## Aquaporin TIP2-3 (TIP2-3), Arabidopsis thaliana

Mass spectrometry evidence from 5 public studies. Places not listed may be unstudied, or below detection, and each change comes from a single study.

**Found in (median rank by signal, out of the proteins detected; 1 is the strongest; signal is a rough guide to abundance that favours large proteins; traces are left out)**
• root [no. 990 of 7600 (3 studies, 980 to 3800)]

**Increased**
• roots of 11-day-old Arabidopsis thaliana seedlings; 10 mM KNO3 vs 1 mM KNO3, in nlp7 mutant: 1.9x (n=4)

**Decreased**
• whole seedlings of Arabidopsis thaliana Col-0 grown 3 days in the dark; 72 h white light vs 0 h (etiolated): 1.8x (n=3)
• whole seedlings of Arabidopsis thaliana Col-0 grown 3 days in the dark; 96 h white light vs 0 h (etiolated): 2.1x (n=3)
• 8-day-old dark-grown seedlings of Arabidopsis thaliana; lon1-1 mutant vs wild type Col-0: 4.4x (n=3)